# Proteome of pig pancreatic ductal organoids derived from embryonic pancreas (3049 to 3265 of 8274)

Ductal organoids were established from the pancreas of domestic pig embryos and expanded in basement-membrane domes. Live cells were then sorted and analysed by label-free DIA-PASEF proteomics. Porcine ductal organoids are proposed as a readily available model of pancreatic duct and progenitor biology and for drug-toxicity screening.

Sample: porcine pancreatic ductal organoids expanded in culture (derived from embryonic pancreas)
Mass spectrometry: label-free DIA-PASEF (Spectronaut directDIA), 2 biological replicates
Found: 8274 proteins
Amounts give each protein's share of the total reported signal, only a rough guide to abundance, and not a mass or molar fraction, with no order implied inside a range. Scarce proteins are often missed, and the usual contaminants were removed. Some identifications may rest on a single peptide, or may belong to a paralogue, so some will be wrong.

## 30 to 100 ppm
{"symbol": "ABRAXAS2", "description": "Abraxas 2, BRISC complex subunit"}
{"symbol": "ACOX2", "description": "Acyl-coenzyme A oxidase"}
{"symbol": "ACTR1B", "description": "Actin related protein 1B"}
{"symbol": "ADPRS", "description": "ADP-ribosylserine hydrolase"}
{"symbol": "AKAP8", "description": "A-kinase anchoring protein 8"}
{"symbol": "AKAP9", "description": "ELK domain-containing protein"}
{"symbol": "ALDH5A1", "description": "Succinate-semialdehyde dehydrogenase"}
{"symbol": "AMDHD2", "description": "N-acetylglucosamine-6-phosphate deacetylase"}
{"symbol": "AOX1", "description": "Aldehyde oxidase 1"}
{"symbol": "AP4M1", "description": "AP-4 complex subunit mu-1"}
{"symbol": "ARAP1", "description": "ArfGAP with RhoGAP domain, ankyrin repeat and PH domain 1"}
{"symbol": "ARFGEF1", "description": "ADP ribosylation factor guanine nucleotide exchange factor 1"}
{"symbol": "ARG2", "description": "Arginase 2"}
{"symbol": "ARID1B", "description": "AT-rich interaction domain 1B"}
{"symbol": "ARL2", "description": "ADP ribosylation factor like GTPase 2"}
{"symbol": "ARMC8", "description": "Armadillo repeat-containing protein 8"}
{"symbol": "ASCC3", "description": "Activating signal cointegrator 1 complex subunit 3"}
{"symbol": "ATP6V1G1", "description": "V-type proton ATPase subunit G"}
{"symbol": "ATP9B", "description": "Phospholipid-transporting ATPase"}
{"symbol": "BAG1", "description": "BAG family molecular chaperone regulator 1"}
{"symbol": "BAG2", "description": "BAG cochaperone 2"}
{"symbol": "BAG3", "description": "BAG cochaperone 3"}
{"symbol": "BCR", "description": "BCR activator of RhoGEF and GTPase"}
{"symbol": "BET1", "description": "Bet1 golgi vesicular membrane trafficking protein"}
{"symbol": "BIRC6", "description": "Baculoviral IAP repeat containing 6"}
{"symbol": "BLOC1S3", "description": "Biogenesis of lysosome-related organelles complex 1 subunit 3"}
{"symbol": "BNIP3", "description": "BCL2 interacting protein 3"}
{"symbol": "C3", "description": "Complement C3"}
{"symbol": "CARS2", "description": "cysteine--tRNA ligase"}
{"symbol": "CBL", "description": "E3 ubiquitin-protein ligase CBL"}
{"symbol": "CCDC93", "description": "Coiled-coil domain-containing protein 93"}
{"symbol": "CD58", "description": "CD58 molecule"}
{"symbol": "CDC73", "description": "Cell division cycle 73"}
{"symbol": "CEP192", "description": "Centrosomal protein 192"}
{"symbol": "CHPF", "description": "Hexosyltransferase"}
{"symbol": "CNOT2", "description": "CCR4-NOT transcription complex subunit 2"}
{"symbol": "CNOT9", "description": "CCR4-NOT transcription complex subunit 9"}
{"symbol": "COG7", "description": "Conserved oligomeric Golgi complex subunit 7"}
{"symbol": "COQ5", "description": "2-methoxy-6-polyprenyl-1,4-benzoquinol methylase, mitochondrial"}
{"symbol": "COX14", "description": "Cytochrome c oxidase assembly factor COX14"}
{"symbol": "CRELD1", "description": "protein disulfide-isomerase"}
{"symbol": "CSTF2T", "description": "Cleavage stimulation factor subunit 2 tau variant"}
{"symbol": "CYFIP2", "description": "Cytoplasmic FMR1-interacting protein"}
{"symbol": "DBN1", "description": "Drebrin 1"}
{"symbol": "DDX24", "description": "ATP-dependent RNA helicase"}
{"symbol": "DLG5", "description": "Discs large MAGUK scaffold protein 5"}
{"symbol": "DNAJC2", "description": "DnaJ homolog subfamily C member 2"}
{"symbol": "DPP9", "description": "Dipeptidyl peptidase 9"}
{"symbol": "DTD2", "description": "D-aminoacyl-tRNA deacylase"}
{"symbol": "E2F4", "description": "E2F transcription factor 4"}
{"symbol": "EDC3", "description": "Enhancer of mRNA-decapping protein 3"}
{"symbol": "EGLN1", "description": "hypoxia-inducible factor-proline dioxygenase"}
{"symbol": "EIPR1", "description": "EARP and GARP complex-interacting protein 1"}
{"symbol": "EMC3", "description": "ER membrane protein complex subunit 3"}
{"symbol": "ERC1", "description": "ELKS/RAB6-interacting/CAST family member 1"}
{"symbol": "ESF1", "description": "ESF1 nucleolar pre-rRNA processing protein homolog"}
{"symbol": "EXOC6", "description": "Exocyst complex component"}
{"symbol": "EXOSC6", "description": "Exosome component 6"}
{"symbol": "FAM114A1", "description": "Family with sequence similarity 114 member A1"}
{"symbol": "FAM177A1", "description": "Family with sequence similarity 177 member A1"}
{"symbol": "FDFT1", "description": "Squalene synthase"}
{"symbol": "FNDC3A", "description": "Fibronectin type III domain containing 3A"}
{"symbol": "FOXK1", "description": "Forkhead box K1"}
{"symbol": "FTH1", "description": "Ferritin heavy chain"}
{"symbol": "FXN", "description": "Frataxin, mitochondrial"}
{"symbol": "GABARAPL2", "description": "GABA type A receptor associated protein like 2"}
{"symbol": "GALNT12", "description": "Polypeptide N-acetylgalactosaminyltransferase"}
{"symbol": "GAMT", "description": "guanidinoacetate N-methyltransferase"}
{"symbol": "GCSH", "description": "Glycine cleavage system H protein"}
{"symbol": "GET4", "description": "Guided entry of tail-anchored proteins factor 4"}
{"symbol": "GGPS1", "description": "Geranylgeranyl diphosphate synthase 1"}
{"symbol": "GMPR", "description": "GMP reductase"}
{"symbol": "GOSR1", "description": "Golgi SNAP receptor complex member 1"}
{"symbol": "GPAT3", "description": "Glycerol-3-phosphate acyltransferase 3"}
{"symbol": "GPR107", "description": "G protein-coupled receptor 107"}
{"symbol": "GTF2A1", "description": "General transcription factor IIA subunit 1"}
{"symbol": "HDHD3", "description": "Haloacid dehalogenase-like hydrolase domain-containing protein 3"}
{"symbol": "HID1", "description": "HID1 domain containing"}
{"symbol": "HIP1R", "description": "Huntingtin interacting protein 1 related"}
{"symbol": "HMGN3", "description": "High mobility group nucleosome-binding domain-containing protein 3"}
{"symbol": "HYPK", "description": "Huntingtin interacting protein K"}
{"symbol": "IMP4", "description": "IMP U3 small nucleolar ribonucleoprotein 4"}
{"symbol": "INCENP", "description": "Inner centromere protein"}
{"symbol": "IRF2BP1", "description": "Interferon regulatory factor 2 binding protein 1"}
{"symbol": "IRF3", "description": "Interferon regulatory factor 3"}
{"symbol": "ITM2B", "description": "Integral membrane protein 2B"}
{"symbol": "KIF15", "description": "Kinesin family member 15"}
{"symbol": "LAMA5", "description": "Laminin subunit alpha 5"}
{"symbol": "LAMB1", "description": "Laminin subunit beta 1"}
{"symbol": "LANCL2", "description": "LanC like 2"}
{"symbol": "LCLAT1", "description": "Lysocardiolipin acyltransferase 1"}
{"symbol": "LEMD3", "description": "Inner nuclear membrane protein Man1 isoform 1"}
{"symbol": "LPGAT1", "description": "Lysophosphatidylglycerol acyltransferase 1"}
{"symbol": "LSG1", "description": "Large subunit GTPase 1 homolog"}
{"symbol": "LUZP1", "description": "Leucine zipper protein 1"}
{"symbol": "LYRM4", "description": "LYR motif containing 4"}
{"symbol": "MAN1B1", "description": "alpha-1,2-Mannosidase"}
{"symbol": "MAP1LC3B", "description": "Microtubule associated protein 1 light chain 3 beta"}
{"symbol": "MAPKAPK2", "description": "MAPK activated protein kinase 2"}
{"symbol": "MARS2", "description": "Methionine--tRNA ligase, mitochondrial"}
{"symbol": "MAT1A", "description": "S-adenosylmethionine synthase"}
{"symbol": "MDP1", "description": "Magnesium dependent phosphatase 1"}
{"symbol": "METTL16", "description": "U6 small nuclear RNA (adenine-(43)-N(6))-methyltransferase"}
{"symbol": "MPV17L2", "description": "Mpv17-like protein 2"}
{"symbol": "MRPL22", "description": "Large ribosomal subunit protein uL22m"}
{"symbol": "MRPL34", "description": "Large ribosomal subunit protein bL34m"}
{"symbol": "MRPL38", "description": "Large ribosomal subunit protein mL38"}
{"symbol": "MRPL50", "description": "Large ribosomal subunit protein mL50"}
{"symbol": "MRTFB", "description": "Myocardin related transcription factor B"}
{"symbol": "MTMR6", "description": "phosphatidylinositol-3-phosphatase"}
{"symbol": "MTRES1", "description": "Mitochondrial transcription rescue factor 1"}
{"symbol": "MUC5AC", "description": "Mucin 5AC, oligomeric mucus/gel-forming"}
{"symbol": "NAPB", "description": "NSF attachment protein beta"}
{"symbol": "NDUFAF7", "description": "Protein arginine methyltransferase NDUFAF7"}
{"symbol": "NDUFB3", "description": "NADH dehydrogenase [ubiquinone] 1 beta subcomplex subunit 3"}
{"symbol": "NECAP2", "description": "NECAP endocytosis associated 2"}
{"symbol": "NEK9", "description": "non-specific serine/threonine protein kinase"}
{"symbol": "NELFCD", "description": "Negative elongation factor D"}
{"symbol": "NOL9", "description": "Nucleolar protein 9"}
{"symbol": "NRBP1", "description": "Nuclear receptor binding protein 1"}
{"symbol": "NUDT2", "description": "Bis(5'-nucleosyl)-tetraphosphatase [asymmetrical]"}
{"symbol": "NXF1", "description": "Nuclear RNA export factor 1"}
{"symbol": "OSBPL8", "description": "Oxysterol-binding protein"}
{"symbol": "PAK4", "description": "non-specific serine/threonine protein kinase"}
{"symbol": "PDCL", "description": "Phosducin like"}
{"symbol": "PFDN4", "description": "Prefoldin subunit 4"}
{"symbol": "PHF20", "description": "PHD finger protein 20"}
{"symbol": "PI4KA", "description": "1-phosphatidylinositol 4-kinase"}
{"symbol": "PITHD1", "description": "PITH domain containing 1"}
{"symbol": "PITPNA", "description": "Phosphatidylinositol transfer protein alpha isoform"}
{"symbol": "PITPNC1", "description": "Nucleolar protein 11"}
{"symbol": "PKP4", "description": "Plakophilin 4"}
{"symbol": "PNO1", "description": "RNA-binding protein PNO1"}
{"symbol": "PNPLA6", "description": "Patatin like phospholipase domain containing 6"}
{"symbol": "POGLUT3", "description": "KDEL motif-containing protein 2"}
{"symbol": "POLB", "description": "DNA polymerase"}
{"symbol": "POLR1B", "description": "DNA-directed RNA polymerase subunit beta"}
{"symbol": "POLR2G", "description": "DNA-directed RNA polymerase subunit"}
{"symbol": "PPAT", "description": "Amidophosphoribosyltransferase"}
{"symbol": "PPFIA1", "description": "PTPRF interacting protein alpha 1"}
{"symbol": "PPIE", "description": "Peptidyl-prolyl cis-trans isomerase E"}
{"symbol": "PPIL4", "description": "Peptidyl-prolyl cis-trans isomerase"}
{"symbol": "PPP1R9B", "description": "Protein phosphatase 1 regulatory subunit 9B"}
{"symbol": "PPP2CB", "description": "Serine/threonine-protein phosphatase 2A catalytic subunit beta isoform"}
{"symbol": "PPP4R2", "description": "Protein phosphatase 4 regulatory subunit 2"}
{"symbol": "PPP4R3A", "description": "SMEK homolog 1"}
{"symbol": "PPWD1", "description": "peptidylprolyl isomerase"}
{"symbol": "PRCP", "description": "Prolylcarboxypeptidase"}
{"symbol": "PRKACA", "description": "cAMP-dependent protein kinase catalytic subunit alpha"}
{"symbol": "PRPF40B", "description": "Pre-mRNA processing factor 40 homolog B"}
{"symbol": "PRUNE1", "description": "Prune exopolyphosphatase 1"}
{"symbol": "PSMB8", "description": "Proteasome subunit beta type-8"}
{"symbol": "PTPN13", "description": "Protein tyrosine phosphatase non-receptor type 13"}
{"symbol": "PUDP", "description": "Pseudouridine 5'-phosphatase"}
{"symbol": "PUS10", "description": "tRNA pseudouridine(55) synthase"}
{"symbol": "PWP1", "description": "PWP1 homolog, endonuclein"}
{"symbol": "RAB13", "description": "Ras-related protein Rab-13"}
{"symbol": "RABEPK", "description": "Rab9 effector protein with kelch motifs"}
{"symbol": "RAD1", "description": "Cell cycle checkpoint protein RAD1"}
{"symbol": "RALGAPA2", "description": "Ral GTPase activating protein catalytic subunit alpha 2"}
{"symbol": "RANGRF", "description": "RAN guanine nucleotide release factor"}
{"symbol": "RBM22", "description": "Pre-mRNA-splicing factor RBM22"}
{"symbol": "RGL2", "description": "Ral guanine nucleotide dissociation stimulator like 2"}
{"symbol": "RHOT2", "description": "Mitochondrial Rho GTPase 2"}
{"symbol": "RHPN2", "description": "Rhophilin Rho GTPase binding protein 2"}
{"symbol": "RIOK1", "description": "Serine/threonine-protein kinase RIO1"}
{"symbol": "RIOX1", "description": "Bifunctional lysine-specific demethylase and histidyl-hydroxylase"}
{"symbol": "RIPK2", "description": "Receptor-interacting serine/threonine-protein kinase 2"}
{"symbol": "RPL22L1", "description": "Ribosomal protein L22 like 1"}
{"symbol": "RPP30", "description": "Ribonuclease P/MRP subunit p30"}
{"symbol": "SAT2", "description": "Thialysine N-epsilon-acetyltransferase"}
{"symbol": "SCAI", "description": "Protein SCAI"}
{"symbol": "SCRN3", "description": "Secernin 3"}
{"symbol": "SELENOF", "description": "Selenoprotein F"}
{"symbol": "SLC25A30", "description": "Conserved oligomeric Golgi complex subunit 3"}
{"symbol": "SNAP29", "description": "Synaptosomal-associated protein 29"}
{"symbol": "SORBS2", "description": "Sorbin and SH3 domain-containing protein 2"}
{"symbol": "SPATS2L", "description": "SPATS2-like protein isoform d"}
{"symbol": "SQLE", "description": "Squalene monooxygenase"}
{"symbol": "STAM2", "description": "Signal transducing adaptor molecule 2"}
{"symbol": "STKLD1", "description": "Serine/threonine kinase like domain containing 1"}
{"symbol": "STX10", "description": "Syntaxin 10"}
{"symbol": "STX4", "description": "Syntaxin 4"}
{"symbol": "SUGP2", "description": "SURP and G-patch domain containing 2"}
{"symbol": "TAOK1", "description": "non-specific serine/threonine protein kinase"}
{"symbol": "TBC1D17", "description": "TBC1 domain family member 17"}
{"symbol": "TBCC", "description": "C-CAP/cofactor C-like domain-containing protein"}
{"symbol": "TCN1", "description": "Transcobalamin-1"}
{"symbol": "TEX10", "description": "Testis expressed 10"}
{"symbol": "THUMPD3", "description": "THUMP domain containing 3"}
{"symbol": "TIMM8A", "description": "Mitochondrial import inner membrane translocase subunit"}
{"symbol": "TMEM30B", "description": "Cell cycle control protein"}
{"symbol": "TMEM70", "description": "Transmembrane protein 70"}
{"symbol": "TOR1A", "description": "Torsin"}
{"symbol": "TPM2", "description": "Tropomyosin beta chain"}
{"symbol": "TRAPPC6A", "description": "Trafficking protein particle complex 6A"}
{"symbol": "TRIP13", "description": "Pachytene checkpoint protein 2 homolog"}
{"symbol": "TRMT10A", "description": "tRNA (guanine(9)-N(1))-methyltransferase"}
{"symbol": "TSPAN3", "description": "Tetraspanin"}
{"symbol": "TTC27", "description": "Tetratricopeptide repeat protein 27"}
{"symbol": "TXNL4A", "description": "Thioredoxin-like protein"}
{"symbol": "UBE2G2", "description": "E2 ubiquitin-conjugating enzyme"}
{"symbol": "UBE2R2", "description": "Ubiquitin conjugating enzyme E2 R2"}
{"symbol": "UPRT", "description": "Uracil phosphoribosyltransferase homolog"}
{"symbol": "UTP18", "description": "UTP18 small subunit processome component"}
{"symbol": "UTP20", "description": "UTP20 small subunit processome component"}
{"symbol": "VAMP7", "description": "Vesicle associated membrane protein 7"}
{"symbol": "VPS28", "description": "Vacuolar protein sorting-associated protein 28 homolog"}
{"symbol": "VRK2", "description": "non-specific serine/threonine protein kinase"}
{"symbol": "WAPL", "description": "WAPL cohesin release factor"}
{"symbol": "WASHC5", "description": "WASH complex subunit 5"}
{"symbol": "WFS1", "description": "Wolframin ER transmembrane glycoprotein"}
{"symbol": "WTAP", "description": "Pre-mRNA-splicing regulator WTAP"}
{"symbol": "YIPF4", "description": "Protein YIPF"}
{"symbol": "ZC3H13", "description": "Zinc finger CCCH-type containing 13"}
{"symbol": "ZMYND8", "description": "Zinc finger MYND-type containing 8"}
{"symbol": "ZNF622", "description": "Zinc finger protein 622"}